rmlC, dTDP-4-dehydrorhamnose 3,5-epimerase in Pseudomonas putida

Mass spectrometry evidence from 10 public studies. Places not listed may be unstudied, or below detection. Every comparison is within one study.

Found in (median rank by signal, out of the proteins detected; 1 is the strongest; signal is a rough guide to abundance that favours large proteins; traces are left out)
- cultured cells; rank 1100 of 2000 (10 studies, middle half 580 to 1200)

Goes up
- CRISPRi PP_0368+PP_0812+PP_0813+PP_0815 vs control strain, in Pseudomonas putida KT2440 CRISPRi strains engineered for isoprenol production: 2.6-fold (n=3)

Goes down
- isoprenol vs no isoprenol, in Pseudomonas putida KT2440 strain HGL0496 cultured in M9 glucose medium: 2-fold (n=3)
- acetate vs glucose as carbon source, in Pseudomonas putida KT2440 wild-type strain cultures: 16-fold (n=3)
- 24 h vs 8 h in deepwell plates, in Pseudomonas putida KT2440 engineered strain 2595: 3-fold (n=3)
- 48 h vs 8 h in deepwell plates, in Pseudomonas putida KT2440 engineered strain 2595: 3.9-fold (n=3)
- 24 h vs 8 h in tubes, in Pseudomonas putida KT2440 engineered strain 2595: 1.6-fold (n=3)
- 48 h vs 8 h in tubes, in Pseudomonas putida KT2440 engineered strain 2595: 7.9-fold (n=3)
- acetate-evolved clone vs parental strain, both grown in 100 mM acetate, in genome-reduced Pseudomonas putida KT2440 SEM1.4 cells grown on acetate minimal medium: 8.5-fold (n=4)
- gacA E197K and fabB L77P double mutant vs parental strain, both grown in 100 mM acetate, in genome-reduced Pseudomonas putida KT2440 SEM1.4 cells grown on acetate minimal medium: 7.9-fold (n=4)